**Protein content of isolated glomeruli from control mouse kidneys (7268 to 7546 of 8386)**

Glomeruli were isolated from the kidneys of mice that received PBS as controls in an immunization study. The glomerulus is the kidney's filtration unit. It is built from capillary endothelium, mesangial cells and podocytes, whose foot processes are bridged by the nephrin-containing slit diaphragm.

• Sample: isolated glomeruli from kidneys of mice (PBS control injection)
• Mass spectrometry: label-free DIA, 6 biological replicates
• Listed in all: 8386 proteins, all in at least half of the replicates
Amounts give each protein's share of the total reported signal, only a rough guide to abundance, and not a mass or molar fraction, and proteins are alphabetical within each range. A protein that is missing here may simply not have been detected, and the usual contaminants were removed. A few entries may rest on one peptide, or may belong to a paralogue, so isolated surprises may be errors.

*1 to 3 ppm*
{"Gene": "Abcb9", "Protein name": "ABC-type oligopeptide transporter ABCB9"}
{"Gene": "Adam22", "Protein name": "Disintegrin and metalloproteinase domain-containing protein 22"}
{"Gene": "Adck2", "Protein name": "Uncharacterized aarF domain-containing protein kinase 2"}
{"Gene": "Aff4", "Protein name": "AF4/FMR2 family member 4"}
{"Gene": "Afm", "Protein name": "Afamin"}
{"Gene": "Agt", "Protein name": "Angiotensinogen"}
{"Gene": "Akt1", "Protein name": "RAC-alpha serine/threonine-protein kinase"}
{"Gene": "Akt2", "Protein name": "RAC-beta serine/threonine-protein kinase"}
{"Gene": "Aldh1l2", "Protein name": "Mitochondrial 10-formyltetrahydrofolate dehydrogenase"}
{"Gene": "Aldoc", "Protein name": "Fructose-bisphosphate aldolase C"}
{"Gene": "Alkbh3", "Protein name": "Alpha-ketoglutarate-dependent dioxygenase alkB homolog 3"}
{"Gene": "Ap1ar", "Protein name": "AP1AR"}
{"Gene": "Ap3s2", "Protein name": "AP-3 complex subunit sigma-2"}
{"Gene": "Ap5z1", "Protein name": "AP-5 complex subunit zeta-1"}
{"Gene": "Apod", "Protein name": "Apolipoprotein D"}
{"Gene": "Arih2", "Protein name": "E3 ubiquitin-protein ligase ARIH2"}
{"Gene": "Astn2", "Protein name": "Astrotactin-2"}
{"Gene": "Atad2", "Protein name": "ATPase family AAA domain-containing protein 2"}
{"Gene": "Atg7", "Protein name": "Ubiquitin-like modifier-activating enzyme ATG7"}
{"Gene": "Atp8b1", "Protein name": "Phospholipid-transporting ATPase IC"}
{"Gene": "Atrnl1", "Protein name": "Attractin-like protein 1"}
{"Gene": "Baz1a", "Protein name": "Bromodomain adjacent to zinc finger domain protein 1A"}
{"Gene": "BC034090", "Protein name": "cDNA sequence BC034090"}
{"Gene": "Bccip", "Protein name": "BRCA2 and CDKN1A-interacting protein"}
{"Gene": "Bcorl1", "Protein name": "BCL-6 corepressor-like protein 1"}
{"Gene": "Bmal1", "Protein name": "Basic helix-loop-helix ARNT-like protein 1"}
{"Gene": "Btc", "Protein name": "Probetacellulin"}
{"Gene": "C2", "Protein name": "Complement C2"}
{"Gene": "Calhm1", "Protein name": "Calcium homeostasis modulator protein 1"}
{"Gene": "Cap2", "Protein name": "Adenylyl cyclase-associated protein 2"}
{"Gene": "Cbx4", "Protein name": "E3 SUMO-protein ligase CBX4"}
{"Gene": "Cbx7", "Protein name": "Chromobox protein homolog 7"}
{"Gene": "Ccdc28a", "Protein name": "Coiled-coil domain-containing 28A"}
{"Gene": "Ccp110", "Protein name": "Centriolar coiled-coil protein of 110 kDa"}
{"Gene": "Cdh19", "Protein name": "Cadherin 19, type 2"}
{"Gene": "Cdk18", "Protein name": "Cyclin-dependent kinase 18"}
{"Gene": "Cdk19", "Protein name": "Cyclin-dependent kinase 19"}
{"Gene": "Cdk6", "Protein name": "Cyclin-dependent kinase 6"}
{"Gene": "Cend1", "Protein name": "Cell cycle exit and neuronal differentiation protein 1"}
{"Gene": "Cenpb", "Protein name": "Major centromere autoantigen B"}
{"Gene": "Cep162", "Protein name": "Centrosomal protein of 162 kDa"}
{"Gene": "Cep295", "Protein name": "Centrosomal protein of 295 kDa"}
{"Gene": "Cflar", "Protein name": "CASP8 and FADD-like apoptosis regulator"}
{"Gene": "Chm", "Protein name": "Rab proteins geranylgeranyltransferase component A 1"}
{"Gene": "Clcn2", "Protein name": "Chloride channel protein 2"}
{"Gene": "Clcn5", "Protein name": "H(+)/Cl(-) exchange transporter 5"}
{"Gene": "Clk4", "Protein name": "Dual specificity protein kinase CLK4"}
{"Gene": "Cln3", "Protein name": "Battenin"}
{"Gene": "Crybg3", "Protein name": "Beta/gamma crystallin domain-containing protein 3"}
{"Gene": "Ctu1", "Protein name": "Cytoplasmic tRNA 2-thiolation protein 1"}
{"Gene": "Custos", "Protein name": "Protein CUSTOS"}
{"Gene": "Cxcl16", "Protein name": "C-X-C motif chemokine 16"}
{"Gene": "Cyth3", "Protein name": "Cytohesin-3"}
{"Gene": "Dagla", "Protein name": "Diacylglycerol lipase-alpha"}
{"Gene": "Dda1", "Protein name": "DET1- and DDB1-associated protein 1"}
{"Gene": "Ddx31", "Protein name": "ATP-dependent DNA helicase DDX31"}
{"Gene": "Defa2/Defa3/Defa7/…", "Protein name": "Alpha-defensin 2"}
{"Gene": "Dlg2", "Protein name": "Disks large homolog 2"}
{"Gene": "Dlgap4", "Protein name": "Disks large-associated protein 4"}
{"Gene": "Dnajb14", "Protein name": "DnaJ homolog subfamily B member 14"}
{"Gene": "Dnajc28", "Protein name": "DnaJ homolog subfamily C member 28"}
{"Gene": "Dop1b", "Protein name": "Protein DOP1B"}
{"Gene": "Dusp11", "Protein name": "RNA/RNP complex-1-interacting phosphatase"}
{"Gene": "Egln1", "Protein name": "Egl nine homolog 1"}
{"Gene": "Elf2", "Protein name": "ETS-related transcription factor Elf-2"}
{"Gene": "Enoph1", "Protein name": "Enolase-phosphatase E1"}
{"Gene": "Ensa", "Protein name": "Alpha-endosulfine"}
{"Gene": "Epb41l4b", "Protein name": "Band 4.1-like protein 4B"}
{"Gene": "Epdr1", "Protein name": "Mammalian ependymin-related protein 1"}
{"Gene": "Eppk1", "Protein name": "Epiplakin"}
{"Gene": "Esrrg", "Protein name": "Estrogen-related receptor gamma"}
{"Gene": "Ets1", "Protein name": "Protein C-ets-1"}
{"Gene": "Evpl", "Protein name": "Envoplakin"}
{"Gene": "Extl2", "Protein name": "Exostosin-like 2"}
{"Gene": "F7", "Protein name": "Coagulation factor VII"}
{"Gene": "Fam174a", "Protein name": "Membrane protein FAM174A"}
{"Gene": "Fam193a", "Protein name": "Protein FAM193A"}
{"Gene": "Fat4", "Protein name": "Protocadherin Fat 4"}
{"Gene": "Fermt1", "Protein name": "Fermitin family homolog 1"}
{"Gene": "Fgfr3", "Protein name": "Fibroblast growth factor receptor 3"}
{"Gene": "Fhod3", "Protein name": "FH1/FH2 domain-containing protein 3"}
{"Gene": "Fig4", "Protein name": "Polyphosphoinositide phosphatase"}
{"Gene": "Flywch1", "Protein name": "FLYWCH-type zinc finger-containing protein 1"}
{"Gene": "Foxk2", "Protein name": "Forkhead box protein K2"}
{"Gene": "Frmd4b", "Protein name": "FERM domain-containing protein 4B"}
{"Gene": "Fstl1", "Protein name": "Follistatin-related protein 1"}
{"Gene": "Ghrl", "Protein name": "Appetite-regulating hormone"}
{"Gene": "Gimap3", "Protein name": "GTPase IMAP family member 3"}
{"Gene": "Ginm1", "Protein name": "Glycoprotein integral membrane protein 1"}
{"Gene": "Gjc1", "Protein name": "Gap junction gamma-1 protein"}
{"Gene": "Gltp", "Protein name": "Glycolipid transfer protein"}
{"Gene": "Gm35315", "Protein name": "Predicted gene, 35315"}
{"Gene": "Gnpnat1", "Protein name": "Glucosamine 6-phosphate N-acetyltransferase"}
{"Gene": "Gstm7", "Protein name": "Glutathione S-transferase Mu 7"}
{"Gene": "Gtf2a1", "Protein name": "Transcription initiation factor IIA subunit 1"}
{"Gene": "Gtf2e2", "Protein name": "General transcription factor IIE subunit 2"}
{"Gene": "Gtf2h4", "Protein name": "General transcription factor IIH subunit 4"}
{"Gene": "Gucy2f", "Protein name": "Retinal guanylyl cyclase 2"}
{"Gene": "Hoxc8/Hoxb8", "Protein name": "Homeobox protein Hox-C8"}
{"Gene": "Hspbp1", "Protein name": "Hsp70-binding protein 1"}
{"Gene": "Ifi47", "Protein name": "IRG-type G domain-containing protein"}
{"Gene": "Ifit3", "Protein name": "Interferon-induced protein with tetratricopeptide repeats 3"}
{"Gene": "Ift140", "Protein name": "Intraflagellar transport protein 140 homolog"}
{"Gene": "Iftap", "Protein name": "Intraflagellar transport-associated protein"}
{"Gene": "Igf2bp3", "Protein name": "Insulin-like growth factor 2 mRNA-binding protein 3"}
{"Gene": "Igkv14-111", "Protein name": "Ig kappa chain V-V region L6"}
{"Gene": "Iglc2", "Protein name": "Ig lambda-2 chain C region"}
{"Gene": "Igsf3", "Protein name": "Immunoglobulin superfamily member 3"}
{"Gene": "Iigp1", "Protein name": "Interferon-inducible GTPase 1"}
{"Gene": "Ing3", "Protein name": "Inhibitor of growth protein 3"}
{"Gene": "Inpp5e", "Protein name": "Phosphatidylinositol polyphosphate 5-phosphatase type IV"}
{"Gene": "Irf3", "Protein name": "Interferon regulatory factor 3"}
{"Gene": "Itgam", "Protein name": "Integrin alpha-M"}
{"Gene": "Itgb2", "Protein name": "Integrin beta-2"}
{"Gene": "Itih3", "Protein name": "Inter-alpha-trypsin inhibitor heavy chain H3"}
{"Gene": "Jpt2", "Protein name": "Jupiter microtubule associated homolog 2"}
{"Gene": "Kcnk5", "Protein name": "Potassium channel TASK2"}
{"Gene": "Klhdc4", "Protein name": "Kelch domain-containing protein 4"}
{"Gene": "Klhl22", "Protein name": "Kelch-like protein 22"}
{"Gene": "Kmt2b", "Protein name": "Histone-lysine N-methyltransferase 2B"}
{"Gene": "Kremen1", "Protein name": "Kremen protein 1"}
{"Gene": "Krit1", "Protein name": "Krev interaction trapped protein 1"}
{"Gene": "Kynu", "Protein name": "Kynureninase"}
{"Gene": "Lin54", "Protein name": "Protein lin-54 homolog"}
{"Gene": "Loxl3", "Protein name": "Lysyl oxidase homolog 3"}
{"Gene": "Map2k5", "Protein name": "Dual specificity mitogen-activated protein kinase kinase 5"}
{"Gene": "Map3k1", "Protein name": "Mitogen-activated protein kinase kinase kinase 1"}
{"Gene": "Map3k20", "Protein name": "Mitogen-activated protein kinase kinase kinase 20"}
{"Gene": "Map3k4", "Protein name": "Mitogen-activated protein kinase kinase kinase 4"}
{"Gene": "Mapk8ip3", "Protein name": "C-Jun-amino-terminal kinase-interacting protein 3"}
{"Gene": "Mblac1", "Protein name": "Metallo-beta-lactamase domain-containing protein 1"}
{"Gene": "Med16", "Protein name": "Mediator of RNA polymerase II transcription subunit 16"}
{"Gene": "Med31", "Protein name": "Mediator of RNA polymerase II transcription subunit 31"}
{"Gene": "Mef2a", "Protein name": "Myocyte-specific enhancer factor 2A"}
{"Gene": "MGI:1916649", "Protein name": "Uncharacterized protein C1orf21 homolog"}
{"Gene": "MGI:1920353", "Protein name": "UPF0538 protein C2orf76 homolog"}
{"Gene": "Mob3b", "Protein name": "MOB kinase activator 3B"}
{"Gene": "Mplkip", "Protein name": "M-phase-specific PLK1-interacting protein"}
{"Gene": "Mrgbp", "Protein name": "MRG/MORF4L-binding protein"}
{"Gene": "Mup17", "Protein name": "Major urinary protein 17"}
{"Gene": "N4bp2l2", "Protein name": "NEDD4-binding protein 2-like 2"}
{"Gene": "Nbn", "Protein name": "Nibrin"}
{"Gene": "Nedd9", "Protein name": "Enhancer of filamentation 1"}
{"Gene": "Neil2", "Protein name": "Endonuclease 8-like 2"}
{"Gene": "Noc4l", "Protein name": "Nucleolar complex protein 4 homolog"}
{"Gene": "Npc1", "Protein name": "NPC intracellular cholesterol transporter 1"}
{"Gene": "Nr2f1", "Protein name": "COUP transcription factor 1"}
{"Gene": "Nrbp2", "Protein name": "Nuclear receptor-binding protein 2"}
{"Gene": "Nrip2", "Protein name": "Nuclear receptor-interacting protein 2"}
{"Gene": "Nt5m", "Protein name": "5'(3')-deoxyribonucleotidase, mitochondrial"}
{"Gene": "Ntng2", "Protein name": "Netrin-G2"}
{"Gene": "Orai1", "Protein name": "Calcium release-activated calcium channel protein 1"}
{"Gene": "Osbpl7", "Protein name": "Oxysterol-binding protein"}
{"Gene": "Otud3", "Protein name": "OTU domain-containing protein 3"}
{"Gene": "Otulin", "Protein name": "Ubiquitin thioesterase otulin"}
{"Gene": "Oxt/Avp", "Protein name": "Oxytocin-neurophysin 1"}
{"Gene": "Pamr1", "Protein name": "Inactive serine protease PAMR1"}
{"Gene": "Pank2", "Protein name": "Pantothenate kinase 2, mitochondrial"}
{"Gene": "Parn", "Protein name": "Poly(A)-specific ribonuclease PARN"}
{"Gene": "Pdcd2", "Protein name": "Programmed cell death protein 2"}
{"Gene": "Pdk1", "Protein name": "[Pyruvate dehydrogenase (acetyl-transferring)] kinase isozyme 1, mitochondrial"}
{"Gene": "Pdk4", "Protein name": "[Pyruvate dehydrogenase (acetyl-transferring)] kinase isozyme 4, mitochondrial"}
{"Gene": "Peg3", "Protein name": "Paternally-expressed gene 3 protein"}
{"Gene": "Pex13", "Protein name": "Peroxisomal membrane protein PEX13"}
{"Gene": "Phf12", "Protein name": "PHD finger protein 12"}
{"Gene": "Pi4kb", "Protein name": "Phosphatidylinositol 4-kinase beta"}
{"Gene": "Pias1", "Protein name": "E3 SUMO-protein ligase PIAS1"}
{"Gene": "Pkia", "Protein name": "cAMP-dependent protein kinase inhibitor alpha"}
{"Gene": "Plcg2", "Protein name": "1-phosphatidylinositol 4,5-bisphosphate phosphodiesterase gamma-2"}
{"Gene": "Plekhh1", "Protein name": "Pleckstrin homology domain-containing family H member 1"}
{"Gene": "Plpp1", "Protein name": "Phospholipid phosphatase 1"}
{"Gene": "Plxna4", "Protein name": "Plexin-A4"}
{"Gene": "Polg", "Protein name": "DNA polymerase subunit gamma-1"}
{"Gene": "Polr2m", "Protein name": "DNA-directed RNA polymerase II subunit GRINL1A"}
{"Gene": "Polr3e", "Protein name": "DNA-directed RNA polymerase III subunit RPC5"}
{"Gene": "Pomgnt1", "Protein name": "Protein O-linked-mannose beta-1,2-N-acetylglucosaminyltransferase 1"}
{"Gene": "Prdm11", "Protein name": "PR domain-containing protein 11"}
{"Gene": "Prkd3", "Protein name": "Serine/threonine-protein kinase D3"}
{"Gene": "Proc", "Protein name": "Vitamin K-dependent protein C"}
{"Gene": "Psmg1", "Protein name": "Proteasome assembly chaperone 1"}
{"Gene": "Psmg3", "Protein name": "Proteasome assembly chaperone 3"}
{"Gene": "Pwwp2b", "Protein name": "PWWP domain-containing protein 2B"}
{"Gene": "Pxmp4", "Protein name": "Peroxisomal membrane protein 4"}
{"Gene": "Qtrt1", "Protein name": "Queuine tRNA-ribosyltransferase catalytic subunit 1"}
{"Gene": "Rad54l2", "Protein name": "Helicase ARIP4"}
{"Gene": "Rap2c", "Protein name": "Ras-related protein Rap-2c"}
{"Gene": "Rassf1", "Protein name": "Ras association domain-containing protein 1"}
{"Gene": "Rbm12b2/Rbm12b1", "Protein name": "RNA-binding protein 12B-B"}
{"Gene": "Rcor3", "Protein name": "REST corepressor 3"}
{"Gene": "Rgl2", "Protein name": "Ral guanine nucleotide dissociation stimulator-like 2"}
{"Gene": "Rhoq", "Protein name": "Rho-related GTP-binding protein RhoQ"}
{"Gene": "Rlim", "Protein name": "E3 ubiquitin-protein ligase RLIM"}
{"Gene": "Rnf130", "Protein name": "E3 ubiquitin-protein ligase RNF130"}
{"Gene": "Rnf6", "Protein name": "E3 ubiquitin-protein ligase RNF6"}
{"Gene": "Rogdi", "Protein name": "Protein rogdi homolog"}
{"Gene": "Ror2", "Protein name": "Tyrosine-protein kinase transmembrane receptor ROR2"}
{"Gene": "Rpp14", "Protein name": "Ribonuclease P protein subunit p14"}
{"Gene": "Rps6kb2", "Protein name": "Ribosomal protein S6 kinase beta-2"}
{"Gene": "Rsbn1l", "Protein name": "Round spermatid basic protein 1-like"}
{"Gene": "Rtl1", "Protein name": "Retrotransposon-like protein 1"}
{"Gene": "Scmh1", "Protein name": "Polycomb protein SCMH1"}
{"Gene": "Secisbp2", "Protein name": "Selenocysteine insertion sequence-binding protein 2"}
{"Gene": "Serpina3n", "Protein name": "Serine protease inhibitor A3N"}
{"Gene": "Sgip1", "Protein name": "SH3-containing GRB2-like protein 3-interacting protein 1"}
{"Gene": "Sh3rf1", "Protein name": "E3 ubiquitin-protein ligase SH3RF1"}
{"Gene": "Sigmar1", "Protein name": "Sigma non-opioid intracellular receptor 1"}
{"Gene": "Sin3b", "Protein name": "Paired amphipathic helix protein Sin3b"}
{"Gene": "Slc10a2", "Protein name": "Ileal sodium/bile acid cotransporter"}
{"Gene": "Slc1a4", "Protein name": "Neutral amino acid transporter A"}
{"Gene": "Slc25a40", "Protein name": "Mitochondrial glutathione transporter SLC25A40"}
{"Gene": "Slc2a12", "Protein name": "Solute carrier family 2, facilitated glucose transporter member 12"}
{"Gene": "Slc2a9", "Protein name": "Solute carrier family 2, facilitated glucose transporter member 9"}
{"Gene": "Slc35a2", "Protein name": "UDP-galactose translocator"}
{"Gene": "Slc44a3", "Protein name": "Choline transporter-like protein 3"}
{"Gene": "Slc51a", "Protein name": "Organic solute transporter subunit alpha"}
{"Gene": "Smad4", "Protein name": "Mothers against decapentaplegic homolog 4"}
{"Gene": "Smcr8", "Protein name": "Guanine nucleotide exchange protein SMCR8"}
{"Gene": "Smpdl3b", "Protein name": "Acid sphingomyelinase-like phosphodiesterase 3b"}
{"Gene": "Spast", "Protein name": "Spastin"}
{"Gene": "Spry2", "Protein name": "Protein sprouty homolog 2"}
{"Gene": "Srgn", "Protein name": "Serglycin"}
{"Gene": "Ssna1", "Protein name": "Microtubule nucleation factor SSNA1"}
{"Gene": "St3gal5", "Protein name": "Lactosylceramide alpha-2,3-sialyltransferase"}
{"Gene": "Stk11ip", "Protein name": "Serine/threonine-protein kinase 11-interacting protein"}
{"Gene": "Syn2", "Protein name": "Synapsin-2"}
{"Gene": "Taf5l", "Protein name": "TAF5-like RNA polymerase II p300/CBP-associated factor-associated factor 65 kDa subunit 5L"}
{"Gene": "Tbce", "Protein name": "Tubulin-specific chaperone E"}
{"Gene": "Tbkbp1", "Protein name": "TANK-binding kinase 1-binding protein 1"}
{"Gene": "Tbl3", "Protein name": "Transducin beta-like protein 3"}
{"Gene": "Tef", "Protein name": "Thyrotroph embryonic factor"}
{"Gene": "Tep1", "Protein name": "Telomerase protein component 1"}
{"Gene": "Tfdp1", "Protein name": "Transcription factor Dp-1"}
{"Gene": "Thap12", "Protein name": "52 kDa repressor of the inhibitor of the protein kinase"}
{"Gene": "Thoc6", "Protein name": "THO complex subunit 6 homolog"}
{"Gene": "Tmem143", "Protein name": "Transmembrane protein 143"}
{"Gene": "Tmem150a", "Protein name": "Transmembrane protein 150A"}
{"Gene": "Tmem167a", "Protein name": "Protein kish-A"}
{"Gene": "Tmem26", "Protein name": "Transmembrane protein 26"}
{"Gene": "Tnfaip2", "Protein name": "Tumor necrosis factor alpha-induced protein 2"}
{"Gene": "Toe1", "Protein name": "Target of EGR1 protein 1"}
{"Gene": "Tpbg", "Protein name": "Trophoblast glycoprotein"}
{"Gene": "Trim24", "Protein name": "Transcription intermediary factor 1-alpha"}
{"Gene": "Trim65", "Protein name": "E3 ubiquitin-protein ligase TRIM65"}
{"Gene": "Trmt6", "Protein name": "tRNA (adenine(58)-N(1))-methyltransferase non-catalytic subunit TRM6"}
{"Gene": "Trmt61a", "Protein name": "tRNA (adenine(58)-N(1))-methyltransferase catalytic subunit TRMT61A"}
{"Gene": "Trub2", "Protein name": "Pseudouridylate synthase TRUB2, mitochondrial"}
{"Gene": "Ttf1", "Protein name": "Transcription termination factor 1"}
{"Gene": "Tubgcp3", "Protein name": "Gamma-tubulin complex component 3"}
{"Gene": "Tuft1", "Protein name": "Tuftelin"}
{"Gene": "Tusc1", "Protein name": "Tumor suppressor candidate gene 1 protein homolog"}
{"Gene": "Txlng", "Protein name": "Gamma-taxilin"}
{"Gene": "Ube2fb/Ube2f", "Protein name": "NEDD8-conjugating enzyme UBE2F-B"}
{"Gene": "Ubn1", "Protein name": "Ubinuclein-1"}
{"Gene": "Usp34", "Protein name": "Ubiquitin carboxyl-terminal hydrolase 34"}
{"Gene": "Utp15", "Protein name": "U3 small nucleolar RNA-associated protein 15 homolog"}
{"Gene": "Vps13b", "Protein name": "Intermembrane lipid transfer protein VPS13B"}
{"Gene": "Wdr35", "Protein name": "WD repeat-containing protein 35"}
{"Gene": "Wfdc21", "Protein name": "Protein Wfdc21"}
{"Gene": "Wfdc3", "Protein name": "WAP four-disulfide core domain protein 3"}
{"Gene": "Whr1", "Protein name": "Winged helix repair factor 1"}
{"Gene": "Wrn", "Protein name": "Bifunctional 3'-5' exonuclease/ATP-dependent helicase WRN"}
{"Gene": "Yju2", "Protein name": "Splicing factor YJU2"}
{"Gene": "Zbtb11", "Protein name": "Zinc finger and BTB domain-containing protein 11"}
{"Gene": "Zbtb21", "Protein name": "Zinc finger and BTB domain-containing 21"}
{"Gene": "Zfp606", "Protein name": "Zinc finger protein 606"}
{"Gene": "Zfp644", "Protein name": "Zinc finger protein 644"}
{"Gene": "Zmat3", "Protein name": "Zinc finger matrin-type protein 3"}
{"Gene": "Znf131", "Protein name": "Zinc finger protein 131"}
{"Gene": "Znf280d", "Protein name": "Zinc finger protein 280D"}
{"Gene": "Znf281", "Protein name": "Zinc finger protein 281"}
{"Gene": "Znf319", "Protein name": "Zinc finger protein 319"}
{"Gene": "Znf346", "Protein name": "Zinc finger protein 346"}
{"Gene": "Znf467", "Protein name": "Zinc finger protein 467"}
{"Gene": "Znf48", "Protein name": "Zinc finger protein 48"}
{"Gene": "Znf516", "Protein name": "Zinc finger protein 516"}
{"Gene": "Znf532", "Protein name": "Zinc finger protein 532"}
{"Gene": "Znf574", "Protein name": "Zinc finger protein 574"}
{"Gene": "Znf668", "Protein name": "Zinc finger protein 668"}
{"Gene": "Zswim5", "Protein name": "Zinc finger SWIM domain-containing protein 5"}